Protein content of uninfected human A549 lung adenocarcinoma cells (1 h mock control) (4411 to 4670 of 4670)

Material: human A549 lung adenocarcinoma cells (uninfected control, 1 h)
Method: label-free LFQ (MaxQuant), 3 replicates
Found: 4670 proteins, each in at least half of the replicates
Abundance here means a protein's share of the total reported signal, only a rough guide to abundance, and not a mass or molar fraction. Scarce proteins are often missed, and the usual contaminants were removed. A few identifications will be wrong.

Mediator of RNA polymerase II transcription subunit 19 (MED19)  2.4 ppm
Tumor necrosis factor receptor superfamily member 6 (FAS)  2.4 ppm
S1 RNA-binding domain-containing protein 1 (SRBD1)  2.3 ppm
Torsin-3A (TOR3A)  2.3 ppm, found in 2 of 3
Tumor necrosis factor receptor superfamily member 10B (TNFRSF10B)  2.3 ppm, found in 2 of 3
Plakophilin-4 (PKP4)  2.3 ppm
Syntaxin-binding protein 4 (STXBP4)  2.3 ppm, found in 2 of 3
Vacuolar protein sorting-associated protein 26B (VPS26B)  2.3 ppm, found in 2 of 3
Polypyrimidine tract-binding protein 2 (PTBP2)  2.3 ppm
General transcription factor IIH subunit 2-like protein (GTF2H2C/GTF2H2)  2.3 ppm
Protein unc-13 homolog D (UNC13D)  2.3 ppm, found in 2 of 3
RING-box protein 2 (RNF7)  2.3 ppm
Interferon regulatory factor 2-binding protein 1 (IRF2BP1)  2.3 ppm, found in 2 of 3
Centrosomal protein 43 (CEP43)  2.3 ppm
Mitochondrial mRNA pseudouridine synthase RPUSD3 (RPUSD3)  2.3 ppm, found in 2 of 3
Unconventional myosin-X (MYO10)  2.3 ppm, found in 2 of 3
Pro-neuregulin-1, membrane-bound isoform (NRG1)  2.3 ppm, found in 2 of 3
AT-rich interactive domain-containing protein 1B (ARID1B)  2.3 ppm
F-box only protein 17 (FBXO17)  2.3 ppm
ADP-ribose glycohydrolase OARD1 (OARD1)  2.3 ppm, found in 2 of 3
Protein kinase C delta type (PRKCD)  2.3 ppm
Vacuolar-sorting protein SNF8 (SNF8)  2.3 ppm
Transmembrane protein 164 (TMEM164)  2.3 ppm
Phosphatidylinositol 5-phosphate 4-kinase type-2 beta (PIP4K2B)  2.2 ppm
BRCA1-A complex subunit RAP80 (UIMC1)  2.2 ppm
Acyl-coenzyme A thioesterase 8 (ACOT8)  2.2 ppm
Vitamin K-dependent gamma-carboxylase (GGCX)  2.2 ppm
NHS-like protein 3 (NHSL3)  2.2 ppm, found in 2 of 3
Choline kinase alpha (CHKA)  2.2 ppm
Guanine nucleotide-binding protein subunit beta-4 (GNB4)  2.2 ppm
Mitochondrial potassium channel ATP-binding subunit (ABCB8)  2.2 ppm, found in 2 of 3
Pre-mRNA-processing factor 39 (PRPF39)  2.2 ppm
Protein TMED8 (TMED8)  2.2 ppm
Mitochondrial ribosome-associated GTPase 1 (MTG1)  2.2 ppm, found in 2 of 3
Agrin (AGRN)  2.2 ppm
C-type mannose receptor 2 (MRC2)  2.2 ppm
Stromal membrane-associated protein 2 (SMAP2)  2.2 ppm
Rho-related GTP-binding protein RhoB (RHOB)  2.2 ppm, found in 2 of 3
Glutathione S-transferase Mu 3 (GSTM3)  2.2 ppm
Bromodomain adjacent to zinc finger domain protein 2A (BAZ2A)  2.2 ppm
Iron-sulfur cluster transfer protein NUBPL (NUBPL)  2.1 ppm
Carbonic anhydrase 2 (CA2)  2.1 ppm, found in 2 of 3
Solute carrier family 52, riboflavin transporter, member 2 (SLC52A2)  2.1 ppm, found in 2 of 3
Attractin (ATRN)  2.1 ppm
Peroxisomal membrane protein PEX16 (PEX16)  2.1 ppm
Thioredoxin-like protein 4A (TXNL4A)  2.1 ppm
Integrator complex subunit 6 (INTS6)  2.1 ppm, found in 2 of 3
Mediator of RNA polymerase II transcription subunit 27 (MED27)  2.1 ppm
Kinesin-associated protein 3 (KIFAP3)  2.1 ppm
Adenylyltransferase and sulfurtransferase MOCS3 (MOCS3)  2.1 ppm
Histone deacetylase 3 (HDAC3)  2.1 ppm, found in 2 of 3
Caspase recruitment domain-containing protein 19 (CARD19)  2.1 ppm, found in 2 of 3
Phenylalanine--tRNA ligase, mitochondrial (FARS2)  2.1 ppm, found in 2 of 3
Syntaxin-8 (STX8)  2.1 ppm
Protein lifeguard 3 (TMBIM1)  2.1 ppm, found in 2 of 3
Microtubule-associated protein RP/EB family member 3 (MAPRE3)  2.1 ppm, found in 2 of 3
Rap guanine nucleotide exchange factor 6 (RAPGEF6)  2.1 ppm, found in 2 of 3
Pseudouridine-5'-phosphatase (PUDP)  2.1 ppm
B-cell CLL/lymphoma 9-like protein (BCL9L)  2 ppm, found in 2 of 3
G patch domain-containing protein 8 (GPATCH8)  2 ppm
Neutral amino acid transporter 9 (SLC38A9)  2 ppm, found in 2 of 3
Phosphomannomutase 1 (PMM1)  2 ppm, found in 2 of 3
Protein FAM83D (FAM83D)  2 ppm, found in 2 of 3
E3 ubiquitin-protein ligase RNF114 (RNF114)  2 ppm, found in 2 of 3
Arfaptin-2 (ARFIP2)  2 ppm
Mitochondrial glutathione transporter SLC25A40 (SLC25A40)  2 ppm
Cyclin-L1 (CCNL1)  2 ppm
NADP-dependent malic enzyme, mitochondrial (ME3)  2 ppm
E3 ubiquitin-protein ligase NEDD4-like (NEDD4L)  2 ppm, found in 2 of 3
Golgin subfamily A member 1 (GOLGA1)  2 ppm
Serine/threonine-protein kinase greatwall (MASTL)  2 ppm
Cingulin (CGN)  2 ppm
tRNA endonuclease ANKZF1 (ANKZF1)  2 ppm
WD repeat-containing protein 41 (WDR41)  1.9 ppm, found in 2 of 3
Serine/threonine-protein kinase tousled-like 2 (TLK2)  1.9 ppm, found in 2 of 3
Mitochondrial fission regulator 1-like (MTFR1L)  1.9 ppm
Phosphatidylinositol 4,5-bisphosphate 3-kinase catalytic subunit beta isoform (PIK3CB)  1.9 ppm
Ubiquitin-associated protein 1 (UBAP1)  1.9 ppm
Tuberin (TSC2)  1.9 ppm, found in 2 of 3
Methyl-CpG-binding domain protein 3 (MBD3)  1.9 ppm
T-cell immunomodulatory protein (ITFG1)  1.9 ppm, found in 2 of 3
MHC class II regulatory factor RFX1 (RFX1)  1.9 ppm
GPI ethanolamine phosphate transferase 2, catalytic subunit (PIGG)  1.9 ppm, found in 2 of 3
Disks large-associated protein 5 (DLGAP5)  1.9 ppm
Lysine-specific demethylase PHF2 (PHF2/PHF8)  1.9 ppm
Proteasome maturation protein (POMP)  1.9 ppm
Rho guanine nucleotide exchange factor 40 (ARHGEF40)  1.9 ppm
Conserved oligomeric Golgi complex subunit 8 (COG8)  1.9 ppm
Small glutamine-rich tetratricopeptide repeat-containing protein beta (SGTB)  1.9 ppm, found in 2 of 3
Enoyl-[acyl-carrier-protein] reductase, mitochondrial (MECR)  1.9 ppm, found in 2 of 3
Zinc finger CCCH domain-containing protein 7A (ZC3H7A)  1.9 ppm, found in 2 of 3
TBC1 domain family member 22A (TBC1D22A)  1.9 ppm, found in 2 of 3
H/ACA ribonucleoprotein complex non-core subunit NAF1 (NAF1)  1.9 ppm
1-acyl-sn-glycerol-3-phosphate acyltransferase gamma (AGPAT3)  1.9 ppm
E3 ubiquitin-protein ligase UBR1 (UBR1)  1.9 ppm, found in 2 of 3
Non-structural maintenance of chromosomes element 3 homolog (NSMCE3)  1.8 ppm, found in 2 of 3
Transmembrane protein 237 (TMEM237)  1.8 ppm
Nucleolar protein 8 (NOL8)  1.8 ppm, found in 2 of 3
Neurabin-1 (PPP1R9A)  1.8 ppm, found in 2 of 3
Metal transporter CNNM3 (CNNM3)  1.8 ppm
Transmembrane protein 192 (TMEM192)  1.8 ppm
Peroxisomal carnitine O-octanoyltransferase (CROT)  1.8 ppm
Tripartite motif-containing protein 3 (TRIM3)  1.8 ppm, found in 2 of 3
Ribosomal protein S6 kinase alpha-4 (RPS6KA4)  1.8 ppm
Pre-rRNA-processing protein TSR2 homolog (TSR2)  1.8 ppm, found in 2 of 3
Trafficking protein particle complex subunit 8 (TRAPPC8)  1.8 ppm
Volume-regulated anion channel subunit LRRC8A (LRRC8A)  1.8 ppm
Iron-sulfur cluster assembly 1 homolog, mitochondrial (ISCA1)  1.8 ppm, found in 2 of 3
Sorting nexin-18 (SNX18)  1.8 ppm, found in 2 of 3
AP-4 complex subunit mu-1 (AP4M1)  1.8 ppm
RNA polymerase II subunit A C-terminal domain phosphatase (CTDP1)  1.8 ppm
Polyhomeotic-like protein 3 (PHC3)  1.8 ppm
Iron-sulfur cluster assembly 2 homolog, mitochondrial (ISCA2)  1.8 ppm, found in 2 of 3
WD repeat-containing protein 54 (WDR54)  1.8 ppm, found in 2 of 3
Phosphatase and actin regulator 4 (PHACTR4)  1.8 ppm, found in 2 of 3
Gem-associated protein 8 (GEMIN8)  1.8 ppm
Serine/threonine-protein kinase 10 (STK10)  1.8 ppm
Centrosomal protein of 41 kDa (CEP41)  1.8 ppm
RING finger and SPRY domain-containing protein 1 (RSPRY1)  1.7 ppm
Ral GTPase-activating protein subunit beta (RALGAPB)  1.7 ppm
Multivesicular body subunit 12A (MVB12A)  1.7 ppm, found in 2 of 3
Zinc finger CCHC domain-containing protein 3 (ZCCHC3)  1.7 ppm, found in 2 of 3
Evolutionarily conserved signaling intermediate in Toll pathway, mitochondrial (ECSIT)  1.7 ppm
Unconventional myosin-IXb (MYO9B)  1.7 ppm, found in 2 of 3
Transcription factor MafK (MAFK)  1.7 ppm, found in 2 of 3
AP-4 complex subunit beta-1 (AP4B1)  1.7 ppm
DNA/RNA-binding protein KIN17 (KIN)  1.7 ppm
Ras-related protein Rab-24 (RAB24)  1.7 ppm
Transcriptional repressor NF-X1 (NFX1)  1.7 ppm
GDH/6PGL endoplasmic bifunctional protein (H6PD)  1.6 ppm, found in 2 of 3
Syntaxin-6 (STX6)  1.6 ppm, found in 2 of 3
Vacuolar protein sorting-associated protein 11 homolog (VPS11)  1.6 ppm, found in 2 of 3
Coordinator of PRMT5 and differentiation stimulator (COPRS)  1.6 ppm
Putative heat shock protein HSP 90-alpha A4 (HSP90AA4P)  1.6 ppm, found in 2 of 3
Interleukin-1 receptor-associated kinase 1 (IRAK1)  1.6 ppm, found in 2 of 3
Adenylosuccinate synthetase isozyme 1 (ADSS1)  1.6 ppm
Proton-coupled folate transporter (SLC46A1)  1.6 ppm
Probable E3 ubiquitin-protein ligase HERC1 (HERC1)  1.6 ppm
Cohesin subunit SA-1 (STAG1)  1.6 ppm, found in 2 of 3
Probable ATP-dependent RNA helicase DDX59 (DDX59)  1.6 ppm
Vacuolar protein sorting-associated protein 52 homolog (VPS52)  1.6 ppm, found in 2 of 3
Adenylate kinase isoenzyme 6 (AK6)  1.6 ppm, found in 2 of 3
Dehydrogenase/reductase SDR family member 13 (DHRS13)  1.6 ppm, found in 2 of 3
DnaJ homolog subfamily C member 17 (DNAJC17)  1.6 ppm
Gigaxonin (GAN)  1.6 ppm
MAP7 domain-containing protein 2 (MAP7D2)  1.5 ppm, found in 2 of 3
Transducin-like enhancer protein 3 (TLE3)  1.5 ppm, found in 2 of 3
tRNA N(3)-cytidine methyltransferase METTL2A (METTL2A/METTL2B)  1.5 ppm, found in 2 of 3
Protein FAM98C (FAM98C)  1.5 ppm, found in 2 of 3
Sex comb on midleg-like protein 2 (SCML2)  1.5 ppm, found in 2 of 3
Ubiquitin carboxyl-terminal hydrolase 48 (USP48)  1.5 ppm, found in 2 of 3
Vesicle-associated membrane protein 8 (VAMP8)  1.5 ppm, found in 2 of 3
CTD nuclear envelope phosphatase 1 (CTDNEP1)  1.5 ppm, found in 2 of 3
Dynamin-binding protein (DNMBP)  1.5 ppm, found in 2 of 3
AN1-type zinc finger protein 5 (ZFAND5)  1.5 ppm
ADP-ribosylation factor-related protein 1 (ARFRP1)  1.5 ppm, found in 2 of 3
Spindle and kinetochore-associated protein 3 (SKA3)  1.5 ppm
Protein arginine N-methyltransferase 7 (PRMT7)  1.5 ppm, found in 2 of 3
Target of rapamycin complex 2 subunit MAPKAP1 (MAPKAP1)  1.5 ppm
Arginine/serine-rich coiled-coil protein 2 (RSRC2)  1.5 ppm
Guided entry of tail-anchored proteins factor CAMLG (CAMLG)  1.5 ppm
Zinc finger CCCH-type with G patch domain-containing protein (ZGPAT)  1.5 ppm, found in 2 of 3
E3 SUMO-protein ligase PIAS1 (PIAS1)  1.5 ppm, found in 2 of 3
Peroxisomal membrane protein PEX13 (PEX13)  1.5 ppm, found in 2 of 3
NAD-dependent protein deacetylase sirtuin-1 (SIRT1)  1.4 ppm, found in 2 of 3
Methyltransferase HEMK2 (HEMK2)  1.4 ppm
Syntaxin-10 (STX10)  1.4 ppm, found in 2 of 3
Mitochondrial assembly of ribosomal large subunit protein 1 (MALSU1)  1.4 ppm
Kinesin-like protein KIF1B (KIF1B)  1.4 ppm, found in 2 of 3
Mitogen-activated protein kinase kinase kinase kinase 3 (MAP4K3)  1.4 ppm
Transport and Golgi organization protein 6 homolog (TANGO6)  1.4 ppm, found in 2 of 3
Tudor domain-containing protein 7 (TDRD7)  1.4 ppm, found in 2 of 3
Serine/threonine-protein phosphatase 2A 55 kDa regulatory subunit B delta isoform (PPP2R2D)  1.4 ppm, found in 2 of 3
DNA excision repair protein ERCC-5 (ERCC5)  1.4 ppm
Iron-sulfur cluster assembly factor IBA57, mitochondrial (IBA57)  1.4 ppm
Mucin-5AC (MUC5AC)  1.4 ppm
AN1-type zinc finger protein 1 (ZFAND1)  1.4 ppm, found in 2 of 3
Calmodulin-regulated spectrin-associated protein 1 (CAMSAP1)  1.4 ppm, found in 2 of 3
Mitochondrial amidoxime-reducing component 1 (MTARC1)  1.4 ppm
Ubiquinone biosynthesis O-methyltransferase, mitochondrial (COQ3)  1.4 ppm, found in 2 of 3
Terminal nucleotidyltransferase 4B (TENT4B)  1.4 ppm, found in 2 of 3
Flap endonuclease GEN homolog 1 (GEN1)  1.4 ppm
Origin recognition complex subunit 1 (ORC1)  1.3 ppm, found in 2 of 3
Uridine diphosphate glucose pyrophosphatase NUDT14 (NUDT14)  1.3 ppm, found in 2 of 3
Lipolysis-stimulated lipoprotein receptor (LSR)  1.3 ppm, found in 2 of 3
Thyroid transcription factor 1-associated protein 26 (CCDC59)  1.3 ppm, found in 2 of 3
Interferon-related developmental regulator 2 (IFRD2)  1.3 ppm
Abasic site processing protein HMCES (HMCES)  1.3 ppm
NAD-dependent protein deacylase sirtuin-6 (SIRT6)  1.3 ppm, found in 2 of 3
Major facilitator superfamily domain-containing protein 3 (MFSD3)  1.3 ppm, found in 2 of 3
Peroxisomal bifunctional enzyme (EHHADH)  1.3 ppm
E3 ubiquitin-protein ligase RNF113A (RNF113A)  1.3 ppm, found in 2 of 3
General transcription factor IIH subunit 4 (GTF2H4)  1.3 ppm, found in 2 of 3
Specifically androgen-regulated gene protein (SARG)  1.3 ppm, found in 2 of 3
Glutaminyl-peptide cyclotransferase-like protein (QPCTL)  1.2 ppm, found in 2 of 3
NFATC2-interacting protein (NFATC2IP)  1.2 ppm, found in 2 of 3
Transmembrane protein 161A (TMEM161A)  1.2 ppm
Pleckstrin homology domain-containing family A member 5 (PLEKHA5)  1.2 ppm, found in 2 of 3
Charged multivesicular body protein 6 (CHMP6)  1.2 ppm, found in 2 of 3
sn-1-specific diacylglycerol lipase ABHD11 (ABHD11)  1.2 ppm
NAD(+) hydrolase SARM1 (SARM1)  1.2 ppm, found in 2 of 3
EH domain-containing protein 3 (EHD3)  1.2 ppm
Elongin-A (ELOA)  1.1 ppm, found in 2 of 3
Fibronectin (FN1)  1.1 ppm
Reticulon-4 receptor-like 2 (RTN4RL2)  1.1 ppm, found in 2 of 3
Protein 4.1 (EPB41)  1.1 ppm, found in 2 of 3
Arf-GAP with GTPase, ANK repeat and PH domain-containing protein 3 (AGAP3)  1.1 ppm
Receptor expression-enhancing protein 3 (REEP3)  1.1 ppm, found in 2 of 3
Ras and Rab interactor 1 (RIN1)  1.1 ppm
5-oxoprolinase (OPLAH)  1.1 ppm, found in 2 of 3
Serine/threonine-protein kinase PAK 1 (PAK1)  1.1 ppm, found in 2 of 3
Disks large homolog 5 (DLG5)  1.1 ppm
MOB kinase activator 2 (MOB2)  1.1 ppm, found in 2 of 3
ATP-dependent translocase ABCB1 (ABCB1)  1.1 ppm
Mitochondrial fission regulator 1 (MTFR1)  1.1 ppm, found in 2 of 3
Germinal-center associated nuclear protein (MCM3AP)  1.1 ppm
tRNA (guanine(26)-N(2))-dimethyltransferase (TRMT1)  1.1 ppm
Protein TANC2 (TANC2)  1 ppm, found in 2 of 3
Formylglycine-generating enzyme (SUMF1)  1 ppm
Mitochondrial import receptor subunit TOM7 homolog (TOMM7)  1 ppm
DNA repair and recombination protein RAD54B (RAD54B)  1 ppm, found in 2 of 3
General transcription factor IIH subunit 1 (GTF2H1)  1 ppm, found in 2 of 3
Cell division cycle-associated protein 2 (CDCA2)  0.97 ppm, found in 2 of 3
Transcription termination factor 4, mitochondrial (MTERF4)  0.96 ppm, found in 2 of 3
Ankyrin repeat and SAM domain-containing protein 1A (ANKS1A)  0.95 ppm
FYVE, RhoGEF and PH domain-containing protein 6 (FGD6)  0.95 ppm, found in 2 of 3
ADP-ribosylation factor-binding protein GGA2 (GGA2)  0.92 ppm, found in 2 of 3
Golgi-associated plant pathogenesis-related protein 1 (GLIPR2)  0.9 ppm, found in 2 of 3
2-oxoisovalerate dehydrogenase subunit beta, mitochondrial (BCKDHB)  0.89 ppm, found in 2 of 3
ADP-ribosylation factor-binding protein GGA1 (GGA1)  0.89 ppm, found in 2 of 3
Immunoglobulin superfamily member 3 (IGSF3)  0.89 ppm, found in 2 of 3
Sentrin-specific protease 1 (SENP1)  0.88 ppm
Peroxisomal targeting signal 1 receptor (PEX5)  0.87 ppm
HAUS augmin-like complex subunit 7 (HAUS7)  0.86 ppm
CBP80/20-dependent translation initiation factor (CTIF)  0.83 ppm
Arylsulfatase B (ARSB)  0.82 ppm
Leukocyte receptor cluster member 1 (LENG1)  0.81 ppm
Kin of IRRE-like protein 1 (KIRREL1)  0.78 ppm, found in 2 of 3
Transforming growth factor beta-1 proprotein (TGFB1)  0.76 ppm, found in 2 of 3
Protein mono-ADP-ribosyltransferase PARP14 (PARP14)  0.73 ppm, found in 2 of 3
UPF0489 protein C5orf22 (C5orf22)  0.72 ppm, found in 2 of 3
Up-regulator of cell proliferation (URGCP)  0.71 ppm, found in 2 of 3
tRNA (guanosine(18)-2'-O)-methyltransferase TARBP1 (TARBP1)  0.67 ppm
Dual specificity protein kinase TTK (TTK)  0.64 ppm
SH3 and multiple ankyrin repeat domains protein 2 (SHANK2)  0.64 ppm
Cip1-interacting zinc finger protein (CIZ1)  0.64 ppm
DNL-type zinc finger protein (DNLZ)  0.63 ppm, found in 2 of 3
WD repeat-containing protein 7 (WDR7)  0.56 ppm
Centromere protein F (CENPF)  0.54 ppm, found in 2 of 3
MICAL-like protein 1 (MICALL1)  0.5 ppm, found in 2 of 3
Zinc finger MYM-type protein 4 (ZMYM4)  0.5 ppm
Metallothionein-2 (MT2A/MT1X/MT1G)  0.5 ppm
Elongator complex protein 4 (ELP4)  0.48 ppm, found in 2 of 3
Protein HGH1 homolog (HGH1)  0.48 ppm, found in 2 of 3
Protein adenylyltransferase SelO, mitochondrial (SELENOO)  0.48 ppm, found in 2 of 3
Autophagy-related protein 13 (ATG13)  0.46 ppm
Speckle targeted PIP5K1A-regulated poly(A) polymerase (TUT1)  0.42 ppm
Nipped-B-like protein (NIPBL)  0.29 ppm, found in 2 of 3
Histone-lysine N-methyltransferase SETD1A (SETD1A)  0.23 ppm, found in 2 of 3
Ran-binding protein 6 (RANBP6)  0.22 ppm